## Bacillus subtilis padR (Negative transcriptional regulator PadR)

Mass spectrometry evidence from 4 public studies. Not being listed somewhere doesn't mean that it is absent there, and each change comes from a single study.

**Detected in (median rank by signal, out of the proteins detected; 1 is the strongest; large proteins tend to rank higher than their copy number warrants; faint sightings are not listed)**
  cultured cells	no. 1100 of 1700 (3 studies, 840 to 1200)
  pellicle biofilm	no. 1500 of 2500 (1 study)

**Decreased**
  32 h vs 8 h of biofilm growth, in pellicle biofilm of Bacillus subtilis NCIB 3610: 1.5-fold (n=3)